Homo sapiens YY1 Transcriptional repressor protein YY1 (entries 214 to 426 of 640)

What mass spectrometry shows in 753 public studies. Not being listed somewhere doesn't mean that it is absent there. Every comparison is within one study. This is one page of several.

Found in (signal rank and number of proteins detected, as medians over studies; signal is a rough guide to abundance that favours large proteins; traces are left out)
- Calu-3 cells (Homo sapiens with Severe acute respiratory syndrome coronavirus 2) — #2600 of 7400 (3 studies, 1400 to 2700)
- HPAC cells — #2400 of 6100 (1 study)
- Patu-T cells — #1600 of 2800 (1 study)
- skull — #2200 of 5100 (1 study)
- Hep3B2.1-7 cells — #2500 of 6600 (1 study)
- brain organoids (Homo sapiens with Oropouche virus) — #2300 of 5200 (1 study)
- SW480 and SW620 cells — #1900 of 3700 (1 study)
- HD-MB03 cells — #2100 of 4300 (2 studies, 1900 to 2200)
- MIA PaCa-2 cells — #2400 of 6100 (8 studies, middle half 2100 to 2900)
- iPSC-derived neurons — #2500 of 6600 (5 studies, 800 to 4000)
- choroid plexus organoids — #2500 of 6300 (1 study)
- renal proximal tubular epithelial cells (Homo sapiens with BK polyomavirus) — #2700 of 7500 (1 study)
- glioblastoma cells — #2900 of 8700 (2 studies, 2200 to 3600)
- colon organoids — #2700 of 7500 (1 study)
- RKO cells — #2400 of 5900 (7 studies, 1400 to 2800)
- pancreatic neuroendocrine neoplasm — #2600 of 7000 (1 study)
- SKOV3-IP1 cells — #2500 of 6300 (1 study)
- GSC456 glioblastoma stem cells — #2700 of 7000 (1 study)
- PeTa cells — #1900 of 3700 (1 study)
- pancreatic duct-like organoids — #2200 of 5000 (2 studies, 1800 to 2600)
- iPSC-derived astrocytes (Homo sapiens with JC polyomavirus) — #2800 of 7600 (1 study)
- HFFF-TERT fibroblasts (Homo sapiens with Human betaherpesvirus 5) — #2700 of 7000 (2 studies, 2000 to 3400)
- LUHMES cells — #2200 of 4700 (2 studies, 2100 to 2300)
- cardiac organoids — #2600 of 6600 (1 study)
- SNU-387 cells — #2500 of 6300 (2 studies, 1900 to 3200)
- Burkitt lymphoma tumor — #2200 of 4900 (1 study)
- Huh7 cells — #2800 of 7500 (8 studies, middle half 2600 to 3400)
- lung — #3000 of 8800 (3 studies, 2600 to 3400)
- HL-60 cells — #2400 of 5500 (4 studies, 1400 to 3300)
- osteoblasts — #2700 of 7100 (1 study)
- NB1 cells — #3000 of 8300 (2 studies, 2900 to 3000)
- induced neurons — #2800 of 7600 (3 studies, 2000 to 3300)
- A549-hACE2 cells (Homo sapiens with Severe acute respiratory syndrome coronavirus 2) — #2700 of 6700 (1 study)
- kidney — #1800 of 3000 (1 study)
- PANC-1 and stellate cell co-culture — #1500 of 2200 (1 study)
- A431 cells — #2900 of 8000 (2 studies, 2000 to 3800)
- C-28/I2 cells — #2000 of 3800 (1 study)
- A549 cells — #2700 of 6500 (21 studies, middle half 2300 to 3400)
- Ramos cells — #2500 of 5500 (4 studies, 1800 to 2500)
- SupT1 cells — #1600 of 2300 (1 study)
- cortical plate — #1700 of 2600 (1 study)
- PC-3 cells — #2700 of 6900 (7 studies, 1600 to 4300)
- pancreatic tumor — #3000 of 8200 (2 studies, 2700 to 3300)
- HCC1937 cells — #2100 of 4100 (1 study)
- pancreatic cancer cells — #2600 of 6300 (3 studies, 2500 to 5100)
- dermal microvascular endothelial cells — #2700 of 6700 (2 studies)
- 92-1 cells — #1800 of 2900 (1 study)
- A549-hACE2 cells — #2700 of 6700 (1 study)
- CD4+ CAR-T cells — #2400 of 5100 (1 study)
- HCCLM3 cells — #2500 of 5800 (1 study)
- HepG2 cells — #2800 of 7000 (16 studies, middle half 2500 to 3200)
- colon cancer cells — #2600 of 6100 (1 study)
- A-498 cells — #2900 of 7400 (1 study)
- hTERT RPE-1 cells — #3000 of 7800 (2 studies, 2300 to 3700)
- A549 cells (Homo sapiens with Severe acute respiratory syndrome coronavirus 2) — #2600 of 6000 (2 studies, 2400 to 2800)
- patient-derived glioblastoma cells — #2100 of 4100 (1 study)
- HSC-6 cells — #1900 of 3200 (1 study)
- BT-20 cells — #2600 of 6000 (2 studies)
- BxPC-3 cells — #2000 of 3400 (2 studies, 1900 to 2000)
- LM3 cells — #2500 of 5300 (1 study)
- SW48 cells — #2000 of 3400 (1 study)
- H460 cells — #2700 of 6500 (1 study)
- HUVEC-CS cells — #2600 of 5900 (1 study)
- VCaP cells — #2700 of 6300 (2 studies, 2000 to 3300)
- DU145 cells — #2600 of 6000 (1 study)
- OCI-Ly1 cells — #3000 of 7900 (1 study)
- PANC-1 cells — #2800 of 6600 (5 studies, 1500 to 3500)
- skin — #2500 of 5200 (3 studies, 2100 to 3700)
- MEL202 R625G-DEG cells — #3000 of 7900 (1 study)
- monocytes — #2100 of 3900 (1 study)
- MM.1S cells — #2700 of 6400 (4 studies, 1300 to 3900)
- cultured breast cell line — #2800 of 6900 (1 study)
- SCC13 cells — #2300 of 4400 (1 study)
- melanoma — #2900 of 7400 (2 studies, 2400 to 3400)
- SK-N-BE(2) cells (Homo sapiens with Human alphaherpesvirus 3) — #2600 of 5600 (1 study)
- MRC-5 cells (Homo sapiens with Simian adenovirus Y25 with Severe acute respiratory syndrome coronavirus 2) — #2600 of 5900 (1 study)
- T-REx-293 cells — #2900 of 7100 (2 studies, 2700 to 3100)
- blood neutrophils — #2200 of 4000 (6 studies, 1300 to 3400)
- MRC-5 cells — #2700 of 5900 (1 study)
- astrocytes — #2600 of 5600 (1 study)
- EA.hy926 cells — #3100 of 7900 (2 studies, 2000 to 4100)
- SF188 cells — #1800 of 2800 (1 study)
- AGS cells — #2800 of 6500 (2 studies, 1900 to 3700)
- LM2 cells — #3000 of 7400 (1 study)
- KYSE-270 cells — #3200 of 8300 (1 study)
- ACH-3P cells — #1800 of 2600 (1 study)
- SK-N-BE(2) cells — #2800 of 6600 (2 studies, 2700 to 3000)
- low-density neutrophils — #2000 of 3200 (1 study)
- Capan-2 cells — #2500 of 4900 (1 study)
- iPSC-derived cardiomyocytes — #2800 of 6400 (4 studies, 1600 to 4100)
- neutrophils — #2000 of 3200 (3 studies, 1600 to 2500)
- Caco-2 cells (Homo sapiens with Severe acute respiratory syndrome coronavirus 2) — #2600 of 5200 (3 studies, 2000 to 3000)
- GP2d cells — #2800 of 6200 (1 study)
- Huh7 xenograft tumor (Homo sapiens with Mus musculus) — #2300 of 4400 (1 study)
- trophoblast stem cells — #2300 of 4400 (1 study)
- K029A cells — #2900 of 6600 (1 study)
- cartilage chondrocytes — #2000 of 3100 (1 study)
- foreskin fibroblasts — #3000 of 7200 (1 study)
- A375 cells — #2800 of 6000 (10 studies, middle half 2600 to 3100)
- NT2-D1 cells — #2500 of 5000 (1 study)
- A549 cells (Homo sapiens with Influenza A virus) — #3000 of 7100 (4 studies, 1700 to 4400)
- HFFF-TERT fibroblasts — #3000 of 6900 (2 studies, 2600 to 3400)
- Panc 10.05 cells — #2700 of 5500 (1 study)
- metastatic pancreatic ductal adenocarcinoma tumor — #3000 of 7000 (1 study)
- WM239A cells — #3000 of 7200 (1 study)
- SU.86.86 cells — #3200 of 7900 (1 study)
- urothelial cells (Homo sapiens with BK polyomavirus) — #3100 of 7500 (1 study)
- AC16 cells — #2900 of 6500 (2 studies, 2700 to 3100)
- KM12SM cells — #3000 of 6700 (1 study)
- synovial membrane — #3000 of 7000 (1 study)
- KBM-7 cells — #3200 of 7500 (1 study)
- KMS-34 cells — #2500 of 4700 (1 study)
- breast — #3000 of 6600 (2 studies, 2000 to 3900)
- HT-1080 cells — #3000 of 6600 (4 studies, 2500 to 4300)
- HFFF-TERT fibroblasts (Homo sapiens with Vaccinia virus) — #3000 of 6900 (2 studies, 2700 to 3400)
- pancreas — #2900 of 6300 (2 studies, 2200 to 3700)
- kidney organoids — #2300 of 3800 (2 studies, 2200 to 2400)
- MDA-MB-468 cells — #3000 of 6700 (3 studies, 2400 to 3400)
- CD3+ T cells — #2100 of 3100 (1 study)
- A549 cells (Homo sapiens with Influenza B virus) — #2700 of 5300 (1 study)
- endothelial colony forming cells — #3400 of 8300 (1 study)
- iPS cells — #3100 of 7100 (2 studies, 2800 to 3500)
- liver sinusoidal endothelial cells — #3100 of 6800 (1 study)
- Caco-2 cells — #2700 of 5200 (3 studies, 2500 to 3000)
- AsPC-1 cells — #2700 of 5300 (2 studies, 2700 to 2800)
- urothelial cells — #3200 of 7500 (1 study)
- SCC-25 cells — #2100 of 3300 (1 study)
- craniopharyngioma — #2700 of 5300 (1 study)
- DLD-1 cells — #2600 of 4600 (7 studies, 1100 to 4500)
- LX-2 cells — #3200 of 7300 (2 studies, 3000 to 3400)
- MCF7-TR cells — #2100 of 3100 (1 study)
- urothelial tumor cells — #2300 of 3700 (1 study)
- HPNE cells — #2700 of 4900 (1 study)
- Flp-In 293 cells — #3300 of 7700 (1 study)
- U251 cells — #3100 of 6600 (2 studies, 3000 to 3300)
- retinal pigment epithelium — #3200 of 7100 (1 study)
- PNT1A cells — #2800 of 5300 (1 study)
- NCI-H2030 cells — #2900 of 5600 (2 studies, 2500 to 3200)
- NCI-H1568 cells — #3200 of 7200 (1 study)
- HPAF-II cells — #2700 of 4900 (1 study)
- SUM159PT cells — #3000 of 6000 (4 studies, 2600 to 3400)
- N/TERT keratinocytes — #2600 of 4700 (1 study)
- bone marrow plasma cells — #2400 of 3900 (1 study)
- H441 cells — #3400 of 7600 (3 studies, 1700 to 3800)
- Huh7 cells (Homo sapiens with SARS coronavirus) — #3100 of 6500 (1 study)
- exocrine pancreas parenchyma — #3000 of 5900 (1 study)
- MKL-1 cells (Homo sapiens with Merkel cell polyomavirus) — #2400 of 3900 (1 study)
- ARPE-19 cells — #3200 of 6600 (2 studies, 3100 to 3300)
- glioma stem cells — #3600 of 8500 (2 studies, 2600 to 4600)
- lung tumor — #3300 of 6800 (2 studies, 2600 to 3900)
- SNU-423 cells — #3200 of 6600 (1 study)
- ovarian carcinoma — #2600 of 4400 (1 study)
- HUVEC — #3700 of 8900 (2 studies, 3400 to 4100)
- Flp-In T-REx 293 cells — #3600 of 8300 (1 study)
- OMM2.3 cells — #2300 of 3300 (1 study)
- cultured adipocytes — #3100 of 6000 (1 study)
- SK-MEL-147 cells — #3500 of 8000 (1 study)
- iPSC-derived podocytes — #2300 of 3400 (1 study)
- granulosa cells — #3000 of 5700 (1 study)
- H1299 cells — #3500 of 7500 (2 studies, 2900 to 4000)
- tumor pericytes — #3000 of 5600 (1 study)
- keratinocytes — #2600 of 4200 (1 study)
- neuroblastoma cells — #2500 of 3800 (1 study)
- microglia — #3400 of 7200 (1 study)
- GAMG cells — #3300 of 7000 (2 studies, 2300 to 4400)
- dermal fibroblasts — #3100 of 6200 (4 studies, 2100 to 4300)
- Ewing sarcoma cells — #3400 of 7300 (1 study)
- BJ-5ta cells — #3200 of 6400 (1 study)
- NCI-H929 cells — #3700 of 8500 (1 study)
- Kasumi-1 cells — #2700 of 4500 (3 studies, 1200 to 3000)
- SK-BR-3 cells — #3000 of 5700 (2 studies, 2500 to 3600)
- urothelial tumoroids — #2500 of 3800 (1 study)
- T47D cells — #3100 of 5700 (4 studies, 1800 to 3700)
- Ewing sarcoma xenograft tumors (Homo sapiens with Mus musculus) — #3000 of 5600 (1 study)
- intestinal organoid monolayers (Homo sapiens with microbial community) — #3200 of 6300 (1 study)
- MDA-MB-415 cells — #2600 of 4000 (1 study)
- mature monocyte-derived dendritic cells (Homo sapiens with human herpesvirus 2) — #2500 of 3800 (1 study)
- valve interstitial cells — #3600 of 7600 (1 study)
- colorectal tumor — #4100 of 10000 (1 study)
- N/TERT-1 keratinocytes — #3400 of 6900 (1 study)
- exocrine pancreas — #3100 of 5800 (2 studies, 3000 to 3200)
- U2OS cells — #3500 of 7400 (9 studies, middle half 2100 to 4100)
- T24 cells — #3600 of 7700 (2 studies, 3400 to 3800)
- 1BR3-hTERT cells — #3500 of 7400 (1 study)
- proximal tubular epithelial cells — #3300 of 6400 (1 study)
- medulloblastoma — #3600 of 7700 (2 studies, 2700 to 4600)
- BE(2)-C cells — #3100 of 5400 (2 studies, 2300 to 3800)
- SK-MEL-2 cells — #3400 of 6600 (1 study)
- brain endothelial cells — #3800 of 8500 (1 study)
- testis — #3100 of 5700 (1 study)
- aortic endothelial cells — #3900 of 8600 (1 study)
- monocyte-derived mature dendritic cells (Homo sapiens with Human alphaherpesvirus 2) — #2600 of 3900 (1 study)
- HCT-15 cells — #3200 of 5900 (2 studies, 3000 to 3400)
- skin organoid epidermis — #3500 of 7100 (1 study)
- BLM cells — #3700 of 7700 (1 study)
- endothelial cells — #2800 of 4300 (1 study)
- iPSC-derived cardioids — #2900 of 4600 (1 study)
- MCF10A cells — #3500 of 6800 (6 studies, 850 to 4200)
- OE33 cells — #3100 of 5500 (1 study)
- myocardium — #3300 of 6000 (1 study)
- monocyte-derived mature dendritic cells — #2600 of 3900 (1 study)
- IGROV1 cells — #3100 of 5200 (1 study)
- HEK293 Flp-In cells — #3900 of 8400 (1 study)
- hepatocytes — #3100 of 5200 (2 studies, 3000 to 3100)
- HFFF-TERT fibroblasts (Homo sapiens with human cytomegalovirus) — #3300 of 5800 (1 study)
- ovarian tumor — #3700 of 7300 (3 studies, 2400 to 4000)
- JJN-3 cells — #4000 of 8400 (1 study)
- diffuse intrinsic pontine glioma cells — #2700 of 3800 (1 study)
- A673 cells — #3300 of 5900 (2 studies, 3100 to 3500)
- BT-549 cells — #3700 of 7200 (2 studies, 3300 to 4000)
- transplanted colon organoids — #3600 of 6700 (1 study)
- HMC3 cells — #3900 of 8100 (2 studies, 3300 to 4500)
- SK-N-BE(2)-C cells — #3000 of 4700 (1 study)